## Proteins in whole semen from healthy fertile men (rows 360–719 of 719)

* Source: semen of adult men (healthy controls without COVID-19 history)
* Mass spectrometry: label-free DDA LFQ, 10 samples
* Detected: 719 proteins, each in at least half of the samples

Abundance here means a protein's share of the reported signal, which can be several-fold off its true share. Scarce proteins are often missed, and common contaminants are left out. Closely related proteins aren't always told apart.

360. Serine/threonine-protein phosphatase 2A 65 kDa regulatory subunit A alpha isoform (PPP2R1A); 87 ppm
361. Guanine nucleotide-binding protein G(I)/G(S)/G(T) subunit beta-1 (GNB1); 87 ppm
362. Anterior gradient protein 2 homolog (AGR2); 87 ppm
363. Semaphorin-3C (SEMA3C); 87 ppm
364. Voltage-dependent calcium channel subunit alpha-2/delta-1 (CACNA2D1); 87 ppm
365. Nucleoside diphosphate kinase B (NME2/NME2P1); 86 ppm
366. Stromal interaction molecule 1 (STIM1); 86 ppm
367. T-complex protein 1 subunit beta (CCT2); 85 ppm
368. Moesin (MSN); 85 ppm
369. Beta-1,4-glucuronyltransferase 1 (B4GAT1); 85 ppm
370. Malate dehydrogenase, mitochondrial (MDH2); 84 ppm
371. Ras-related protein Rap-1b (RAP1B/RAP1A/RAP1BL); 84 ppm
372. Guanine nucleotide-binding protein G(I)/G(S)/G(T) subunit beta-2 (GNB2/GNB4); 83 ppm
373. Ubiquitin-conjugating enzyme E2 L3 (UBE2L3); 82 ppm
374. Annexin A4 (ANXA4); 81 ppm
375. 2',3'-cyclic-nucleotide 3'-phosphodiesterase (CNP); 81 ppm
376. Left-right determination factor 2 (LEFTY2/LEFTY1); 80 ppm
377. Kallistatin (SERPINA4); 79 ppm
378. NAD(P)H-hydrate epimerase (NAXE); 79 ppm
379. Homogentisate 1,2-dioxygenase (HGD); 79 ppm
380. Alpha-2-macroglobulin (A2M); 78 ppm
381. Alpha-L-iduronidase (IDUA); 77 ppm
382. Biglycan (BGN); 77 ppm
383. Desmocollin-2 (DSC2); 77 ppm
384. Large ribosomal subunit protein P1 (RPLP1); 76 ppm
385. Sperm surface protein Sp17 (SPA17); 76 ppm
386. Carboxypeptidase D (CPD); 75 ppm
387. Amino acid transporter heavy chain SLC3A2 (SLC3A2); 75 ppm
388. Beta-mannosidase (MANBA); 75 ppm
389. Apolipoprotein D (APOD); 75 ppm
390. Phospholipid phosphatase 1 (PLPP1); 75 ppm
391. N-acetylgalactosamine-6-sulfatase (GALNS); 75 ppm
392. Galectin-3 (LGALS3); 75 ppm
393. Rho-related GTP-binding protein RhoC (RHOC); 74 ppm
394. Cullin-associated NEDD8-dissociated protein 1 (CAND1); 74 ppm
395. Proteasome activator complex subunit 1 (PSME1); 74 ppm
396. Nicotinamide phosphoribosyltransferase (NAMPT); 74 ppm
397. EGF-containing fibulin-like extracellular matrix protein 1 (EFEMP1); 73 ppm
398. Latent-transforming growth factor beta-binding protein 3 (LTBP3); 73 ppm
399. Leucine-rich repeat-containing protein 37A2 (LRRC37A2/LRRC37A); 73 ppm
400. Secretogranin-1 (CHGB); 73 ppm
401. Protein DOP1B (DOP1B); 72 ppm
402. Hypoxanthine-guanine phosphoribosyltransferase (HPRT1); 72 ppm
403. Purine nucleoside phosphorylase (PNP); 72 ppm
404. Immunoglobulin J chain (JCHAIN); 72 ppm
405. Lactadherin (MFGE8); 72 ppm
406. Proteasome subunit alpha type-1 (PSMA1); 70 ppm
407. Immunoglobulin lambda-like polypeptide 5 (IGLL5/IGLC1); 70 ppm
408. Thrombospondin-1 (THBS1); 70 ppm
409. Alpha-N-acetylgalactosaminidase (NAGA); 70 ppm
410. Progranulin (GRN); 69 ppm
411. Proteasome subunit beta type-2 (PSMB2); 69 ppm
412. T-complex protein 1 subunit gamma (CCT3); 68 ppm
413. N-acetylneuraminate-9-phosphate synthase (NANS); 67 ppm
414. Proteasome activator complex subunit 2 (PSME2); 67 ppm
415. Platelet-derived growth factor subunit A (PDGFA); 67 ppm
416. Serine/threonine-protein phosphatase PP1-gamma catalytic subunit (PPP1CC/PPP1CB/PPP1CA); 67 ppm
417. Profilin-2 (PFN2); 67 ppm
418. Bifunctional phosphoribosylaminoimidazole carboxylase/phosphoribosylaminoimidazole succinocarboxamide synthetase (PAICS); 67 ppm
419. Transaldolase (TALDO1); 66 ppm
420. Disintegrin and metalloproteinase domain-containing protein 7 (ADAM7); 65 ppm
421. Elongation factor 1-gamma (EEF1G); 64 ppm
422. Platelet-activating factor acetylhydrolase IB subunit alpha2 (PAFAH1B2); 63 ppm
423. Lipolysis-stimulated lipoprotein receptor (LSR); 63 ppm
424. Cytosol aminopeptidase (LAP3); 63 ppm
425. N(G),N(G)-dimethylarginine dimethylaminohydrolase 1 (DDAH1); 63 ppm
426. Dipeptidyl peptidase 1 (CTSC); 62 ppm
427. Prostaglandin reductase 1 (PTGR1); 62 ppm
428. Gamma-glutamyl hydrolase (GGH); 62 ppm
429. A-kinase anchor protein 3 (AKAP3); 61 ppm
430. Semaphorin-3F (SEMA3F); 61 ppm
431. Beta-defensin 127 (DEFB127); 61 ppm
432. Protein Niban 1 (NIBAN1); 61 ppm
433. Annexin A6 (ANXA6); 60 ppm
434. Sperm protein associated with the nucleus on the X chromosome C (SPANXC/SPANXD); 60 ppm
435. Complement decay-accelerating factor (CD55); 60 ppm
436. Large ribosomal subunit protein P2 (RPLP2); 59 ppm
437. Ketimine reductase mu-crystallin (CRYM); 58 ppm
438. 14-3-3 protein gamma (YWHAG); 58 ppm
439. Iduronate 2-sulfatase (IDS); 58 ppm
440. GTP-binding nuclear protein Ran (RAN); 58 ppm
441. ADP-ribosylation factor 3 (ARF3/ARF1); 58 ppm
442. F-actin-capping protein subunit alpha-2 (CAPZA2); 57 ppm
443. Glyoxylate reductase/hydroxypyruvate reductase (GRHPR); 57 ppm
444. Disintegrin and metalloproteinase domain-containing protein 10 (ADAM10); 56 ppm
445. Brevican core protein (BCAN); 56 ppm
446. T-complex protein 1 subunit delta (CCT4); 56 ppm
447. T-complex protein 1 subunit theta (CCT8); 56 ppm
448. Filamin-B (FLNB); 56 ppm
449. Bifunctional epoxide hydrolase 2 (EPHX2); 56 ppm
450. SPARC-like protein 1 (SPARCL1); 55 ppm
451. T-complex protein 1 subunit eta (CCT7); 55 ppm
452. Brain-specific serine protease 4 (PRSS22); 55 ppm
453. Glutathione S-transferase Mu 1 (GSTM1/GSTM4); 55 ppm
454. Synaptic vesicle membrane protein VAT-1 homolog (VAT1); 54 ppm
455. Plastin-3 (PLS3); 54 ppm
456. 14-3-3 protein beta/alpha (YWHAB); 53 ppm
457. Clathrin heavy chain 1 (CLTC); 53 ppm
458. Cytoplasmic aconitate hydratase (ACO1); 53 ppm
459. Disintegrin and metalloproteinase domain-containing protein 9 (ADAM9); 53 ppm
460. Complement component C9 (C9); 52 ppm
461. cAMP-dependent protein kinase catalytic subunit alpha (PRKACA/PRKACB); 52 ppm
462. UDP-glucose 6-dehydrogenase (UGDH); 52 ppm
463. Eukaryotic translation initiation factor 5A-1 (EIF5A); 52 ppm
464. Collagen alpha-1(VI) chain (COL6A1); 51 ppm
465. UMP-CMP kinase (CMPK1); 51 ppm
466. Sperm acrosome-associated protein 5 (SPACA5); 51 ppm
467. Sperm acrosome membrane-associated protein 1 (SPACA1); 51 ppm
468. CD44 antigen (CD44); 51 ppm
469. Pigment epithelium-derived factor (SERPINF1); 50 ppm
470. Beta-defensin 132 (DEFB132); 50 ppm
471. Cytochrome c oxidase subunit 5A, mitochondrial (COX5A); 50 ppm
472. Dipeptidyl peptidase 3 (DPP3); 49 ppm
473. Transketolase (TKT); 49 ppm
474. T-complex protein 1 subunit alpha (TCP1); 49 ppm
475. Heat shock 70 kDa protein 1-like (HSPA1L); 49 ppm
476. Transgelin-2 (TAGLN2); 48 ppm
477. Prolargin (PRELP); 48 ppm
478. Puromycin-sensitive aminopeptidase (NPEPPS/NPEPPSL1); 48 ppm
479. Ribose-phosphate pyrophosphokinase 2 (PRPS2/PRPS1/PRPS1L1); 48 ppm
480. Procollagen-lysine,2-oxoglutarate 5-dioxygenase 2 (PLOD2); 48 ppm
481. Immunoglobulin kappa variable 3-20 (IGKV3-20/IGKV3D-20); 48 ppm
482. Protein DPCD (DPCD); 47 ppm
483. 14 kDa phosphohistidine phosphatase (PHPT1); 47 ppm
484. Thrombospondin-2 (THBS2); 47 ppm
485. Seizure 6-like protein 2 (SEZ6L2); 47 ppm
486. Alpha-centractin (ACTR1A/ACTR1B); 47 ppm
487. 5'-deoxynucleotidase HDDC2 (HDDC2); 46 ppm
488. T-complex protein 1 subunit epsilon (CCT5); 46 ppm
489. Importin subunit beta-1 (KPNB1); 46 ppm
490. Beta-glucuronidase (GUSB); 46 ppm
491. Complement factor I (CFI); 46 ppm
492. Beta-galactoside alpha-2,6-sialyltransferase 1 (ST6GAL1); 45 ppm
493. Junctional adhesion molecule A (F11R); 45 ppm
494. Transforming growth factor beta-1 proprotein (TGFB1); 45 ppm
495. Glycogen phosphorylase, brain form (PYGB); 45 ppm
496. Retinaldehyde dehydrogenase 3 (ALDH1A3); 45 ppm
497. Ras-related protein Rab-5C (RAB5C); 44 ppm
498. S-formylglutathione hydrolase (ESD); 43 ppm
499. Adenylate kinase isoenzyme 1 (AK1); 43 ppm
500. Olfactomedin-4 (OLFM4); 43 ppm
501. RuvB-like 1 (RUVBL1); 43 ppm
502. Nuclear transport factor 2 (NUTF2); 43 ppm
503. Peptidyl-glycine alpha-amidating monooxygenase (PAM); 43 ppm
504. WD repeat-containing protein 1 (WDR1); 43 ppm
505. ATP synthase F(1) complex subunit alpha, mitochondrial (ATP5F1A); 43 ppm
506. 26S proteasome regulatory subunit 6B (PSMC4); 42 ppm
507. Insulin-like growth factor-binding protein 7 (IGFBP7); 42 ppm
508. Alpha-crystallin B chain (CRYAB); 42 ppm
509. Tryptophan--tRNA ligase, cytoplasmic (WARS1); 41 ppm
510. Tumor protein D52 (TPD52); 41 ppm
511. Mannose-1-phosphate guanylyltransferase catalytic subunit beta (GMPPB); 41 ppm
512. Contactin-associated protein-like 2 (CNTNAP2); 41 ppm
513. Neutrophil defensin 3 (DEFA3/DEFA1); 39 ppm
514. Prothrombin (F2); 39 ppm
515. Serine/threonine-protein phosphatase 2A activator (PTPA); 39 ppm
516. Annexin A11 (ANXA11); 38 ppm
517. Glycolipid transfer protein (GLTP); 38 ppm
518. Epithelial discoidin domain-containing receptor 1 (DDR1); 37 ppm
519. Testican-3 (SPOCK3); 36 ppm
520. Adenine phosphoribosyltransferase (APRT); 36 ppm
521. Izumo sperm-egg fusion protein 4 (IZUMO4); 36 ppm
522. Protein lifeguard 3 (TMBIM1); 36 ppm
523. Dynein light chain roadblock-type 2 (DYNLRB2/DYNLRB1); 36 ppm
524. Thymosin beta-4 (TMSB4X); 36 ppm
525. Proteasome subunit alpha type-3 (PSMA3); 36 ppm
526. 26S proteasome regulatory subunit 6A (PSMC3); 35 ppm
527. C3 and PZP-like alpha-2-macroglobulin domain-containing protein 8 (CPAMD8); 35 ppm
528. Ras-related protein Rab-7a (RAB7A); 35 ppm
529. Agouti-related protein (AGRP); 35 ppm
530. Actin-related protein 3 (ACTR3); 35 ppm
531. Microfibril-associated glycoprotein 4 (MFAP4); 35 ppm
532. Polyunsaturated fatty acid lipoxygenase ALOX15B (ALOX15B); 34 ppm
533. Platelet-activating factor acetylhydrolase (PLA2G7); 34 ppm
534. Non-selective voltage-gated ion channel VDAC3 (VDAC3); 33 ppm
535. Proteasome subunit beta type-3 (PSMB3); 33 ppm
536. Barrier-to-autointegration factor (BANF1); 33 ppm
537. Slit homolog 2 protein (SLIT2); 32 ppm
538. Rab GDP dissociation inhibitor alpha (GDI1); 32 ppm
539. Thioredoxin domain-containing protein 17 (TXNDC17); 32 ppm
540. Phosphopentomutase (PGM2); 32 ppm
541. Cytoplasmic dynein 1 heavy chain 1 (DYNC1H1); 32 ppm
542. Haloacid dehalogenase-like hydrolase domain-containing protein 2 (HDHD2); 32 ppm
543. Importin-5 (IPO5); 32 ppm
544. Xaa-Pro dipeptidase (PEPD); 32 ppm
545. Multiple coagulation factor deficiency protein 2 (MCFD2); 32 ppm
546. Talin-1 (TLN1); 31 ppm
547. SEC14-like protein 2 (SEC14L2/SEC14L3); 31 ppm
548. Ropporin-1A (ROPN1); 31 ppm
549. Hydroxyacylglutathione hydrolase, mitochondrial (HAGH); 31 ppm
550. Sperm acrosome-associated protein 9 (SPACA9); 31 ppm
551. Prostate and testis expressed protein 2 (PATE2); 31 ppm
552. Transforming growth factor beta receptor type 3 (TGFBR3); 31 ppm
553. Kinesin-1 heavy chain (KIF5B); 30 ppm
554. Na(+)/H(+) exchange regulatory cofactor NHE-RF1 (NHERF1); 30 ppm
555. Calpain-1 catalytic subunit (CAPN1); 30 ppm
556. Synaptotagmin-7 (SYT7); 30 ppm
557. 26S proteasome regulatory subunit 10B (PSMC6); 30 ppm
558. Solute carrier family 2, facilitated glucose transporter member 3 (SLC2A3/SLC2A14); 29 ppm
559. Synaptotagmin-like protein 1 (SYTL1); 29 ppm
560. Myristoylated alanine-rich C-kinase substrate (MARCKS); 29 ppm
561. Single-stranded DNA-binding protein, mitochondrial (SSBP1); 29 ppm
562. Solute carrier family 15 member 2 (SLC15A2); 29 ppm
563. Phosphoglucomutase-1 (PGM1); 28 ppm
564. UDP-glucuronic acid decarboxylase 1 (UXS1); 28 ppm
565. Glutathione S-transferase theta-1 (GSTT1); 28 ppm
566. Cell adhesion molecule 4 (CADM4); 28 ppm
567. Pyridoxal kinase (PDXK); 28 ppm
568. Immunoglobulin kappa variable 4-1 (IGKV4-1); 28 ppm
569. Bile salt-activated lipase (CEL); 27 ppm
570. Tubulin beta chain (TUBB); 27 ppm
571. Thrombospondin type-1 domain-containing protein 4 (THSD4); 27 ppm
572. Lipase member I (LIPI); 27 ppm
573. Podocalyxin (PODXL); 27 ppm
574. 26S proteasome regulatory subunit 8 (PSMC5); 27 ppm
575. Glucosidase 2 subunit beta (PRKCSH); 26 ppm
576. Vacuolar protein sorting-associated protein VTA1 homolog (VTA1); 26 ppm
577. T-complex protein 1 subunit zeta (CCT6A); 26 ppm
578. Phosphoacetylglucosamine mutase (PGM3); 26 ppm
579. Outer dense fiber protein 2 (ODF2); 26 ppm
580. Triokinase/FMN cyclase (TKFC); 26 ppm
581. Signal peptide, CUB and EGF-like domain-containing protein 2 (SCUBE2); 26 ppm
582. Kielin/chordin-like protein (KCP); 26 ppm
583. Peptidyl-prolyl cis-trans isomerase C (PPIC); 26 ppm
584. Thioredoxin domain-containing protein 16 (TXNDC16); 26 ppm
585. Kininogen-1 (KNG1); 25 ppm
586. Glutaredoxin-1 (GLRX); 25 ppm
587. Immunoglobulin heavy variable 3-74 (IGHV3-74/IGHV3-53/IGHV3-66/…); 25 ppm
588. Xaa-Pro aminopeptidase 1 (XPNPEP1); 25 ppm
589. Ubiquitin carboxyl-terminal hydrolase 5 (USP5); 25 ppm
590. Glutathione S-transferase omega-1 (GSTO1); 25 ppm
591. WAP four-disulfide core domain protein 8 (WFDC8); 25 ppm
592. Ubiquitin carboxyl-terminal hydrolase 14 (USP14); 25 ppm
593. Nicastrin (NCSTN); 25 ppm
594. Palmitoyl-protein thioesterase 1 (PPT1); 25 ppm
595. Stress-induced-phosphoprotein 1 (STIP1); 24 ppm
596. Apolipoprotein A-II (APOA2); 24 ppm
597. Peptidyl-prolyl cis-trans isomerase FKBP4 (FKBP4); 24 ppm
598. Calcium-binding tyrosine phosphorylation-regulated protein (CABYR); 24 ppm
599. V-set and transmembrane domain-containing protein 2-like protein (VSTM2L); 24 ppm
600. Lysosomal protective protein (CTSA); 24 ppm
601. SPARC-related modular calcium-binding protein 2 (SMOC2); 24 ppm
602. Calcium and integrin-binding protein 1 (CIB1); 23 ppm
603. Torsin-1B (TOR1B); 23 ppm
604. Low-density lipoprotein receptor (LDLR); 23 ppm
605. Tumor susceptibility gene 101 protein (TSG101); 23 ppm
606. Reticulocalbin-1 (RCN1); 23 ppm
607. Insulin-like growth factor-binding protein 3 (IGFBP3); 23 ppm
608. Regulatory-associated protein of mTOR (RPTOR); 22 ppm
609. Neural proliferation differentiation and control protein 1 (NPDC1); 22 ppm
610. Vesicular integral-membrane protein VIP36 (LMAN2); 22 ppm
611. Elongation factor 1-delta (EEF1D); 22 ppm
612. Late cornified envelope-like proline-rich protein 1 (LELP1); 22 ppm
613. Macrophage-capping protein (CAPG); 22 ppm
614. Leucine-rich repeat-containing protein 37B (LRRC37B); 22 ppm
615. Eukaryotic initiation factor 4A-II (EIF4A2/EIF4A1); 21 ppm
616. Glypican-1 (GPC1); 21 ppm
617. Small ribosomal subunit protein uS7 (RPS5); 21 ppm
618. Proteasome subunit beta type-5 (PSMB5); 21 ppm
619. Somatomedin-B and thrombospondin type-1 domain-containing protein (SBSPON); 21 ppm
620. Lysosomal alpha-mannosidase (MAN2B1); 21 ppm
621. L-amino-acid oxidase (IL4I1); 20 ppm
622. GMP reductase 1 (GMPR); 20 ppm
623. Reticulocalbin-2 (RCN2); 20 ppm
624. Trans-Golgi network integral membrane protein 2 (TGOLN2); 20 ppm
625. Putative protein-lysine deacylase ABHD14B (ABHD14B); 20 ppm
626. Acylamino-acid-releasing enzyme (APEH); 20 ppm
627. Aminopeptidase B (RNPEP); 20 ppm
628. F-actin-capping protein subunit beta (CAPZB); 20 ppm
629. V-type proton ATPase catalytic subunit A (ATP6V1A); 20 ppm
630. Proteasome subunit beta type-7 (PSMB7); 19 ppm
631. DAZ-associated protein 1 (DAZAP1); 19 ppm
632. Glycine N-methyltransferase (GNMT); 19 ppm
633. Alanine--tRNA ligase, cytoplasmic (AARS1); 18 ppm
634. Midkine (MDK); 18 ppm
635. S-methyl-5'-thioadenosine phosphorylase (MTAP); 18 ppm
636. Ropporin-1B (ROPN1B); 18 ppm
637. Poly(rC)-binding protein 2 (PCBP2/PCBP3); 18 ppm
638. Ectonucleotide pyrophosphatase/phosphodiesterase family member 3 (ENPP3); 18 ppm
639. Fatty acid-binding protein 5 (FABP5); 18 ppm
640. Ecto-ADP-ribosyltransferase 3 (ART3); 17 ppm
641. Valine--tRNA ligase (VARS1); 17 ppm
642. Neutrophil gelatinase-associated lipocalin (LCN2); 17 ppm
643. Lysosomal acid lipase/cholesteryl ester hydrolase (LIPA); 16 ppm
644. Cartilage oligomeric matrix protein (COMP); 16 ppm
645. Syntaxin-binding protein 2 (STXBP2); 16 ppm
646. Fibrinogen beta chain (FGB); 16 ppm
647. Melanophilin (MLPH); 15 ppm
648. Sepiapterin reductase (SPR); 15 ppm
649. Programmed cell death protein 6 (PDCD6); 15 ppm
650. ADP-ribosylation factor 4 (ARF4); 15 ppm
651. Beta-defensin 126 (DEFB126); 15 ppm
652. Cathepsin G (CTSG); 15 ppm
653. Alpha-1,3-mannosyl-glycoprotein 2-beta-N-acetylglucosaminyltransferase (MGAT1); 15 ppm
654. Zona pellucida-binding protein 2 (ZPBP2); 14 ppm
655. Costars family protein ABRACL (ABRACL); 14 ppm
656. Neogenin (NEO1); 14 ppm
657. SH3 domain-binding glutamic acid-rich-like protein 3 (SH3BGRL3); 14 ppm
658. Carboxymethylenebutenolidase homolog (CMBL); 13 ppm
659. Histone H2A-Bbd type 2/3 (H2AB2/H2AB1); 13 ppm
660. Thrombospondin-4 (THBS4); 13 ppm
661. 26S proteasome non-ATPase regulatory subunit 2 (PSMD2); 13 ppm
662. Metalloreductase STEAP4 (STEAP4); 13 ppm
663. Histone H2A.V (H2AZ2/H2AZ1); 13 ppm
664. Neuronal cell adhesion molecule (NRCAM); 13 ppm
665. N-acetylmuramoyl-L-alanine amidase (PGLYRP2); 13 ppm
666. Obg-like ATPase 1 (OLA1); 12 ppm
667. Argininosuccinate synthase (ASS1); 12 ppm
668. Poly(rC)-binding protein 1 (PCBP1); 12 ppm
669. Target of Myb1 membrane trafficking protein (TOM1); 11 ppm
670. Alpha-mannosidase 2 (MAN2A1); 11 ppm
671. Mannosyl-oligosaccharide glucosidase (MOGS); 11 ppm
672. Proteasome subunit beta type-1 (PSMB1); 10 ppm
673. Glycerol-3-phosphate phosphatase (PGP); 10 ppm
674. Guanine nucleotide-binding protein G(I)/G(S)/G(O) subunit gamma-12 (GNG12); 10 ppm
675. Phospholipase B-like 1 (PLBD1); 10 ppm
676. Ubiquitin-like modifier-activating enzyme 6 (UBA6); 9.9 ppm
677. Leukotriene A-4 hydrolase (LTA4H); 9.6 ppm
678. DnaJ homolog subfamily A member 2 (DNAJA2); 9.5 ppm
679. IST1 homolog (IST1); 9.5 ppm
680. Ly6/PLAUR domain-containing protein 6B (LYPD6B); 9.3 ppm
681. Protein S100-A9 (S100A9); 9.1 ppm
682. Cysteine-rich secretory protein 2 (CRISP2); 9 ppm
683. Endoplasmic reticulum resident protein 29 (ERP29); 8.6 ppm
684. 26S proteasome non-ATPase regulatory subunit 5 (PSMD5); 8.3 ppm
685. Proliferation-associated protein 2G4 (PA2G4); 8.3 ppm
686. Plasminogen (PLG); 7.9 ppm
687. RuvB-like 2 (RUVBL2); 7.9 ppm
688. Ubiquitin-conjugating enzyme E2 N (UBE2N/UBE2NL); 7.9 ppm
689. Hexokinase-1 (HK1); 7.6 ppm
690. T-complex protein 1 subunit zeta-2 (CCT6B); 7.4 ppm
691. Alpha-mannosidase 2C1 (MAN2C1); 7.3 ppm
692. Protein S100-A6 (S100A6); 6.8 ppm
693. TOM1-like protein 2 (TOM1L2); 6.8 ppm
694. Proteasome activator complex subunit 4 (PSME4); 6.6 ppm
695. Protein disulfide-isomerase A4 (PDIA4); 6.5 ppm
696. Ovochymase-2 (OVCH2); 6.3 ppm
697. N-acetyllactosaminide beta-1,3-N-acetylglucosaminyltransferase 3 (B3GNT3); 6.1 ppm
698. Heat shock 70 kDa protein 4L (HSPA4L); 5.7 ppm
699. Phenylalanine--tRNA ligase alpha subunit (FARSA); 5.6 ppm
700. Glutamine--tRNA ligase (QARS1); 5.6 ppm
701. Hemoglobin subunit beta (HBB); 5.5 ppm
702. Vasorin (VASN); 5.4 ppm
703. Glutamine--fructose-6-phosphate aminotransferase [isomerizing] 1 (GFPT1/GFPT2); 5.1 ppm
704. Vinculin (VCL); 5.1 ppm
705. Ectonucleoside triphosphate diphosphohydrolase 2 (ENTPD2); 5.1 ppm
706. Apolipoprotein A-I (APOA1); 5.1 ppm
707. Torsin-2A (TOR2A); 5 ppm
708. S-phase kinase-associated protein 1 (SKP1); 4.8 ppm
709. Haptoglobin (HP); 4.7 ppm
710. Signal recognition particle receptor subunit alpha (SRPRA); 4.6 ppm
711. Protein dpy-30 homolog (DPY30); 4.5 ppm
712. Small ribosomal subunit protein uS2 (RPSA); 3.7 ppm
713. Sperm mitochondrial-associated cysteine-rich protein (SMCP); 3.7 ppm
714. Importin subunit alpha-3 (KPNA4); 3.3 ppm
715. Fibrinogen gamma chain (FGG); 3 ppm
716. Afamin (AFM); 3 ppm
717. Fibrinogen alpha chain (FGA); 2.9 ppm
718. Myeloperoxidase (MPO); 2.5 ppm
719. Intelectin-1 (ITLN1); 2.1 ppm